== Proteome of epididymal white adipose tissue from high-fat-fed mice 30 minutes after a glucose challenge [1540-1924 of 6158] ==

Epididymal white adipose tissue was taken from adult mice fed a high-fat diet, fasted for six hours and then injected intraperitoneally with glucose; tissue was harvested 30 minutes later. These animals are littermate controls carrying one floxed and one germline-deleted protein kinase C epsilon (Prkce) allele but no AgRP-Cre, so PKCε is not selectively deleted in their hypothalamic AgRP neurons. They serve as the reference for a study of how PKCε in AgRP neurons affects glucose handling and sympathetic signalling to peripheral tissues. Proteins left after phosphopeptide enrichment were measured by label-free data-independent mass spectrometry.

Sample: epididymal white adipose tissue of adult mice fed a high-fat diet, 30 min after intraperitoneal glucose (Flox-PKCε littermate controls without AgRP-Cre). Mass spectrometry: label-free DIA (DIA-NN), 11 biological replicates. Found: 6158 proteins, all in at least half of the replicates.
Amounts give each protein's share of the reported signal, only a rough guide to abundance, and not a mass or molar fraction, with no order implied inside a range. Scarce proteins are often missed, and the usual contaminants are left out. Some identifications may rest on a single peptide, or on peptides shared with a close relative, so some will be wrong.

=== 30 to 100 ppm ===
Symbol,Description
1700037H04Rik,
Abat,"4-aminobutyrate aminotransferase, mitochondrial"
Abce1,ATP-binding cassette sub-family E member 1
Abcf1,ATP-binding cassette sub-family F member 1
Abhd16a,Phosphatidylserine lipase ABHD16A
Abhd4,(Lyso)-N-acylphosphatidylethanolamine lipase
Ablim2,Actin-binding LIM protein 2
Acadsb,"Short/branched chain specific acyl-CoA dehydrogenase, mitochondrial"
Acat2,"Acetyl-CoA acetyltransferase, cytosolic"
Acot13,Acyl-coenzyme A thioesterase 13
Acot7,Cytosolic acyl coenzyme A thioester hydrolase
Acox3,Peroxisomal acyl-coenzyme A oxidase 3
Acp2,Lysosomal acid phosphatase
Acyp1,Acylphosphatase-1
Adam10,Disintegrin and metalloproteinase domain-containing protein 10
Adsl,Adenylosuccinate lyase
Aga,N(4)-(beta-N-acetylglucosaminyl)-L-asparaginase
Agps,"Alkyldihydroxyacetonephosphate synthase, peroxisomal"
Agt,Angiotensinogen
Ahcyl2,Putative adenosylhomocysteinase 3
Aifm1,"Apoptosis-inducing factor 1, mitochondrial"
Alad,Delta-aminolevulinic acid dehydratase
Aldh5a1,"Succinate-semialdehyde dehydrogenase, mitochondrial"
Amdhd2,N-acetylglucosamine-6-phosphate deacetylase
Ank1,Ankyrin-1
Ano10,Anoctamin-10
Anp32e,Acidic leucine-rich nuclear phosphoprotein 32 family member E
Ap1b1,AP-1 complex subunit beta-1
Ap2a1,AP-2 complex subunit alpha-1
Ap2s1,AP-2 complex subunit sigma
Ap3b1,AP-3 complex subunit beta-1
Ap3d1,AP-3 complex subunit delta-1
Ap3m1,AP-3 complex subunit mu-1
Apip,Methylthioribulose-1-phosphate dehydratase
Arf1,ADP-ribosylation factor 1
Arf5,ADP-ribosylation factor 5
Arpc5l,Actin-related protein 2/3 complex subunit 5-like protein
Arsb,Arylsulfatase B
Atp5pf,"ATP synthase peripheral stalk subunit F6, mitochondrial"
Atp6v0c,V-type proton ATPase 16 kDa proteolipid subunit c
Atp6v1c1,V-type proton ATPase subunit C 1
Atp6v1g1,V-type proton ATPase subunit G 1
Atp6v1h,V-type proton ATPase subunit H
Atxn2l,Ataxin-2-like protein
Azgp1,Zinc-alpha-2-glycoprotein
Bckdhb,"2-oxoisovalerate dehydrogenase subunit beta, mitochondrial"
Bclaf1,Bcl-2-associated transcription factor 1
Bola2,BolA-like protein 2
C7,Complement component C7
Cacybp,Calcyclin-binding protein
Camlg,Guided entry of tail-anchored proteins factor CAMLG
Capn1,Calpain-1 catalytic subunit
Casp1,Caspase-1
Cbr4,3-oxoacyl-[acyl-carrier-protein] reductase
Ccdc22,Coiled-coil domain-containing protein 22
Cd163,Scavenger receptor cysteine-rich type 1 protein M130
Cd180,CD180 antigen
Cd300lg,CMRF35-like molecule 9
Cd5l,CD5 antigen-like
Cd9,CD9 antigen
Cd93,Complement component C1q receptor
Cdc37,Hsp90 co-chaperone Cdc37
Cdk5rap3,CDK5 regulatory subunit-associated protein 3
Cep170,Centrosomal protein of 170 kDa
Cfp,Properdin
Chpt1,Cholinephosphotransferase 1
Cidec,Lipid transferase CIDEC
Clec10a,C-type lectin domain family 10 member A
Clpp,"ATP-dependent Clp protease proteolytic subunit, mitochondrial"
Cma1,Chymase
Cnpy4,Protein canopy homolog 4
Col14a1,Collagen alpha-1(XIV) chain
Commd3,COMM domain-containing protein 3
Commd8,COMM domain-containing protein 8
Cops2,COP9 signalosome complex subunit 2
Cops8,COP9 signalosome complex subunit 8
Copz1,Coatomer subunit zeta-1
Cpne1,Copine-1
Cpq,Carboxypeptidase Q
Cpsf6,Cleavage and polyadenylation specificity factor subunit 6
Creld2,Protein disulfide isomerase Creld2
Crkl,Crk-like protein
Cryl1,Lambda-crystallin homolog
Cryzl1,Quinone oxidoreductase-like protein 1
Cse1l,Exportin-2
Ctbs,Di-N-acetylchitobiase
Ctnna1,Catenin alpha-1
Ctnnb1,Catenin beta-1
Ctsl,Procathepsin L
Czib,CXXC motif containing zinc binding protein
Dab2,Disabled homolog 2
Dazap1,DAZ-associated protein 1
Dbnl,Drebrin-like protein
Dcaf10,DDB1- and CUL4-associated factor 10
Dcaf8,DDB1- and CUL4-associated factor 8
Ddb1,DNA damage-binding protein 1
Ddhd2,Triacylglycerol hydrolase DDHD2
Ddr2,Discoidin domain-containing receptor 2
Ddx17,Probable ATP-dependent RNA helicase DDX17
Ddx3x,ATP-dependent RNA helicase DDX3X
Ddx6,Probable ATP-dependent RNA helicase DDX6
Dglucy,"D-glutamate cyclase, mitochondrial"
Dhx15,ATP-dependent RNA helicase DHX15
Dnajc9,DnaJ homolog subfamily C member 9
Dock1,Dedicator of cytokinesis protein 1
Dpm1,Dolichol-phosphate mannosyltransferase subunit 1
Drg2,Developmentally-regulated GTP-binding protein 2
Dst,Dystonin
Dtymk,Thymidylate kinase
Ebp,"3-beta-hydroxysteroid-Delta(8),Delta(7)-isomerase"
Ecm1,Extracellular matrix protein 1
Edc4,Enhancer of mRNA-decapping protein 4
Efhd2,EF-hand domain-containing protein D2
Eftud2,116 kDa U5 small nuclear ribonucleoprotein component
Eif3b,Eukaryotic translation initiation factor 3 subunit B
Eif3k,Eukaryotic translation initiation factor 3 subunit K
Eif3l,Eukaryotic translation initiation factor 3 subunit L
Emc2,ER membrane protein complex subunit 2
Emc4,ER membrane protein complex subunit 4
Emc7,Endoplasmic reticulum membrane protein complex subunit 7
Emd,Emerin
Eppk1,Epiplakin
Eps8,Epidermal growth factor receptor kinase substrate 8
Erap1,Endoplasmic reticulum aminopeptidase 1
Erlin2,Erlin-2
Esyt2,Extended synaptotagmin-2
Exosc4,Exosome complex component RRP41
Fads3,Fatty acid desaturase 3
Faf2,FAS-associated factor 2
Fat1,
Fbll1,RNA 2'-O-methyltransferase FBLL1
Fbln1,Fibulin-1
Fbxo4,F-box only protein 4
Fermt2,Fermitin family homolog 2
Fgf1,Fibroblast growth factor 1
Fhod1,FH1/FH2 domain-containing protein 1
Fitm2,Acyl-coenzyme A diphosphatase FITM2
Flot2,Flotillin-2
Fmo2,Dimethylaniline monooxygenase [N-oxide-forming] 2
Fmo5,Flavin-containing monooxygenase 5
Fn3krp,Ketosamine-3-kinase
Folh1,Glutamate carboxypeptidase 2
Folr2,Folate receptor beta
Fubp1,Far upstream element-binding protein 1
Fundc2,FUN14 domain-containing protein 2
Fxyd1,Phospholemman
G3bp2,Ras GTPase-activating protein-binding protein 2
Galnt2,Polypeptide N-acetylgalactosaminyltransferase 2
Gba,
Gbe1,"1,4-alpha-glucan-branching enzyme"
Gbp2,Guanylate-binding protein 2
Gclm,Glutamate--cysteine ligase regulatory subunit
Gfus,GDP-L-fucose synthase
Glrx,Glutaredoxin-1
Glrx5,"Glutaredoxin-related protein 5, mitochondrial"
Gm2a,Ganglioside GM2 activator
Gm7298,
Gmps,GMP synthase [glutamine-hydrolyzing]
Gng5,Guanine nucleotide-binding protein G(I)/G(S)/G(O) subunit gamma-5
Golgb1,
Got1,"Aspartate aminotransferase, cytoplasmic"
Gpld1,Phosphatidylinositol-glycan-specific phospholipase D
Gpr50,Melatonin-related receptor
Gps1,COP9 signalosome complex subunit 1
Gsdmd,Gasdermin-D
Gsr,"Glutathione reductase, mitochondrial"
Gss,Glutathione synthetase
Gstm6,Glutathione S-transferase Mu 6
Guk1,Guanylate kinase
H2ax,Histone H2AX
Hfm1,Probable ATP-dependent DNA helicase HFM1
Hgs,Hepatocyte growth factor-regulated tyrosine kinase substrate
Hk2,Hexokinase-2
Hk3,Hexokinase-3
Hmga1,High mobility group protein HMG-I/HMG-Y
Hmgcs1,"Hydroxymethylglutaryl-CoA synthase, cytoplasmic"
Hmgcs2,"Hydroxymethylglutaryl-CoA synthase, mitochondrial"
Hnrnpdl,Heterogeneous nuclear ribonucleoprotein D-like
Hp1bp3,Heterochromatin protein 1-binding protein 3
Hras,GTPase HRas
Hsd17b11,Estradiol 17-beta-dehydrogenase 11
Hspa12b,Heat shock 70 kDa protein 12B
Htra2,"Serine protease HTRA2, mitochondrial"
Ide,Insulin-degrading enzyme
Ift22,Intraflagellar transport protein 22 homolog
Igbp1,Immunoglobulin-binding protein 1
Igkv19-93,
Igkv3-2,
Igkv4-55,
Igkv5-39,
Il1rap,Interleukin-1 receptor accessory protein
Iqgap2,Ras GTPase-activating-like protein IQGAP2
Itga1,Integrin alpha-1
Itgb5,Integrin beta-5
Itih4,"Inter alpha-trypsin inhibitor, heavy chain 4"
Kpna4,Importin subunit alpha-3
Lacc1,Purine nucleoside phosphorylase LACC1
Lama5,Laminin subunit alpha-5
Lamtor4,Ragulator complex protein LAMTOR4
Ldb3,LIM domain-binding protein 3
Lgals3bp,Galectin-3-binding protein
Lima1,LIM domain and actin-binding protein 1
Limd1,LIM domain-containing protein 1
Lims2,LIM and senescent cell antigen-like-containing domain protein 2
Lmf2,Lipase maturation factor 2
Lrrc45,Leucine-rich repeat-containing protein 45
Lsm14a,Protein LSM14 homolog A
Luc7l2,Putative RNA-binding protein Luc7-like 2
Man2a1,Alpha-mannosidase 2
Map1a,Microtubule-associated protein 1A
Map1s,Microtubule-associated protein 1S
Map2k1,Dual specificity mitogen-activated protein kinase kinase 1
Mat2b,Methionine adenosyltransferase 2 subunit beta
Matr3,Matrin-3
Mcpt3,Mast cell protease 3
Mdp1,Magnesium-dependent phosphatase 1
Mettl7a1,
Mmrn2,Multimerin-2
Mob4,MOB-like protein phocein
Mrps36,
Mtdh,Protein LYRIC
Mvk,Mevalonate kinase
Mydgf,Myeloid-derived growth factor
Myl12a,
Mylk,"Myosin light chain kinase, smooth muscle"
Myo1e,Unconventional myosin-Ie
Nap1l4,Nucleosome assembly protein 1-like 4
Ndrg1,Protein NDRG1
Ndufab1,"Acyl carrier protein, mitochondrial"
Ndufb11,"NADH dehydrogenase [ubiquinone] 1 beta subcomplex subunit 11, mitochondrial"
Ndufb2,"NADH dehydrogenase [ubiquinone] 1 beta subcomplex subunit 2, mitochondrial"
Ndufb8,"NADH dehydrogenase [ubiquinone] 1 beta subcomplex subunit 8, mitochondrial"
Nfam1,NFAT activation molecule 1
Nif3l1,NIF3-like protein 1
Nipsnap3b,Protein NipSnap homolog 3B
Nisch,Nischarin
Nit2,Omega-amidase NIT2
Nploc4,Nuclear protein localization protein 4 homolog
Nqo1,NAD(P)H dehydrogenase [quinone] 1
Nrp1,Neuropilin-1
Nsfl1c,NSFL1 cofactor p47
Nt5c3b,7-methylguanosine phosphate-specific 5'-nucleotidase
Nudt16,U8 snoRNA-decapping enzyme
Nudt5,ADP-sugar pyrophosphatase
Osbpl11,Oxysterol-binding protein-related protein 11
Osbpl9,Oxysterol-binding protein-related protein 9
Otud6b,Deubiquitinase OTUD6B
Pacsin2,Protein kinase C and casein kinase substrate in neurons protein 2
Pan3,PAN2-PAN3 deadenylation complex subunit Pan3
Paox,Peroxisomal N(1)-acetyl-spermine/spermidine oxidase
Parvb,Beta-parvin
Pcna,Proliferating cell nuclear antigen
Pcyt2,Ethanolamine-phosphate cytidylyltransferase
Pde3b,"cGMP-inhibited 3',5'-cyclic phosphodiesterase 3B"
Pdgfrb,Platelet-derived growth factor receptor beta
Pex3,Peroxisomal biogenesis factor 3
Pfas,Phosphoribosylformylglycinamidine synthase
Pfdn2,Prefoldin subunit 2
Phpt1,14 kDa phosphohistidine phosphatase
Pi4k2a,Phosphatidylinositol 4-kinase type 2-alpha
Pi4ka,Phosphatidylinositol 4-kinase alpha
Pigs,GPI-anchor transamidase component PIGS
Pin1,Peptidyl-prolyl cis-trans isomerase NIMA-interacting 1
Pithd1,PITH domain-containing protein 1
Pla2g15,Lysosomal phospholipase A and acyltransferase
Plcd1,"1-phosphatidylinositol 4,5-bisphosphate phosphodiesterase delta-1"
Pld3,5'-3' exonuclease PLD3
Plekho2,Pleckstrin homology domain-containing family O member 2
Plxna4,Plexin-A4
Pofut1,GDP-fucose protein O-fucosyltransferase 1
Ppfibp1,Liprin-beta-1
Ppp1ca,Serine/threonine-protein phosphatase PP1-alpha catalytic subunit
Ppp1r12a,Protein phosphatase 1 regulatory subunit 12A
Ppp1r21,Protein phosphatase 1 regulatory subunit 21
Ppp2r1b,Serine/threonine-protein phosphatase 2A 65 kDa regulatory subunit A beta isoform
Prep,Prolyl endopeptidase
Prkaa1,5'-AMP-activated protein kinase catalytic subunit alpha-1
Prkar1a,cAMP-dependent protein kinase type I-alpha regulatory subunit
Prodh,"Proline dehydrogenase 1, mitochondrial"
Prpf8,Pre-mRNA-processing-splicing factor 8
Psmb5,Proteasome subunit beta type-5
Psmd3,26S proteasome non-ATPase regulatory subunit 3
Psmd5,26S proteasome non-ATPase regulatory subunit 5
Pten,"Phosphatidylinositol 3,4,5-trisphosphate 3-phosphatase and dual-specificity protein phosphatase PTEN"
Ptges,Prostaglandin E synthase
Ptma,Prothymosin alpha
Ptrhd1,Putative peptidyl-tRNA hydrolase PTRHD1
Pts,6-pyruvoyl tetrahydrobiopterin synthase
Pym1,Partner of Y14 and mago
Qki,KH domain-containing RNA-binding protein QKI
Rab32,Ras-related protein Rab-32
Rab35,Ras-related protein Rab-35
Rab3d,Ras-related protein Rab-3D
Rab5a,Ras-related protein Rab-5A
Rab8b,Ras-related protein Rab-8B
Rala,Ras-related protein Ral-A
Rassf8,Ras association domain-containing protein 8
Rbm25,RNA-binding protein 25
Rbm39,RNA-binding protein 39
Rbp1,Retinol-binding protein 1
Rbp7,Retinoid-binding protein 7
Reep6,Receptor expression-enhancing protein 6
Renbp,N-acylglucosamine 2-epimerase
Retsat,"All-trans-retinol 13,14-reductase"
Rexo2,"Oligoribonuclease, mitochondrial"
Rgcc,Regulator of cell cycle RGCC
Rhoc,Rho-related GTP-binding protein RhoC
Rimoc1,RAB7A-interacting MON1-CCZ1 complex subunit 1
Rnasel,2-5A-dependent ribonuclease
Rock2,Rho-associated protein kinase 2
Rpl9,Large ribosomal subunit protein uL6
Rps4x,Small ribosomal subunit protein eS4
Rragc,Ras-related GTP-binding protein C
Rras2,Ras-related protein R-Ras2
S100a9,Protein S100-A9
Saa4,Serum amyloid A-4 protein
Sae1,SUMO-activating enzyme subunit 1
Sardh,"Sarcosine dehydrogenase, mitochondrial"
Sbds,Ribosome maturation protein SBDS
Scfd1,Sec1 family domain-containing protein 1
Scly,Selenocysteine lyase
Sdf2l1,Stromal cell-derived factor 2-like protein 1
Sdsl,Serine dehydratase-like
Sec11a,Signal peptidase complex catalytic subunit SEC11A
Sec23ip,SEC23-interacting protein
Sec61a1,Protein transport protein Sec61 subunit alpha isoform 1
Sel1l,Protein sel-1 homolog 1
Selenof,Selenoprotein F
Selenot,Thioredoxin reductase-like selenoprotein T
Septin4,Septin-4
Serping1,Plasma protease C1 inhibitor
Sf3b3,Splicing factor 3B subunit 3
Sigmar1,Sigma non-opioid intracellular receptor 1
Sirt2,NAD-dependent protein deacetylase sirtuin-2
Slc16a1,Monocarboxylate transporter 1
Slc35a4,Probable UDP-sugar transporter protein SLC35A4
Slc9a3r2,
Slc9a6,Sodium/hydrogen exchanger 6
Sltm,SAFB-like transcription modulator
Smap1,Stromal membrane-associated protein 1
Smap2,Stromal membrane-associated protein 2
Smpdl3a,Cyclic GMP-AMP phosphodiesterase SMPDL3A
Snrpa,U1 small nuclear ribonucleoprotein A
Sntb2,Beta-2-syntrophin
Snx18,Sorting nexin-18
Snx4,Sorting nexin-4
Sort1,Sortilin
Spcs1,Signal peptidase complex subunit 1
Steap3,Metalloreductase STEAP3
Stim1,Stromal interaction molecule 1
Stt3b,Dolichyl-diphosphooligosaccharide--protein glycosyltransferase subunit STT3B
Stx7,Syntaxin-7
Stxbp3,Syntaxin-binding protein 3
Sumo1,Small ubiquitin-related modifier 1
Surf4,Surfeit locus protein 4
Swap70,Switch-associated protein 70
Synpo2,Synaptopodin-2
Tenm4,Teneurin-4
Tgfb1i1,Transforming growth factor beta-1-induced transcript 1 protein
Thop1,Thimet oligopeptidase
Thrap3,Thyroid hormone receptor-associated protein 3
Tjp1,Tight junction protein 1
Tjp2,Tight junction protein 2
Tollip,Toll-interacting protein
Tom1,Target of Myb1 membrane trafficking protein
Tra2b,Transformer-2 protein homolog beta
Trim28,Transcription intermediary factor 1-beta
Tuba1c,Tubulin alpha-1C chain
Tubb4a,Tubulin beta-4A chain
Twf2,Twinfilin-2
U2af2,Splicing factor U2AF 65 kDa subunit
Uba6,Ubiquitin-like modifier-activating enzyme 6
Ube2r2,Ubiquitin-conjugating enzyme E2 R2
Ube3a,Ubiquitin-protein ligase E3A
Ubtf,Nucleolar transcription factor 1
Ugt1a7,UDP-glucuronosyltransferase 1A7
Uros,Uroporphyrinogen-III synthase
Vldlr,Very low-density lipoprotein receptor
Vps18,Vacuolar protein sorting-associated protein 18 homolog
Vps4b,Vacuolar protein sorting-associated protein 4B
Vta1,Vacuolar protein sorting-associated protein VTA1 homolog
Wdfy2,WD repeat and FYVE domain-containing protein 2
Ykt6,Synaptobrevin homolog YKT6
Zbtb25,
Zmpste24,CAAX prenyl protease 1 homolog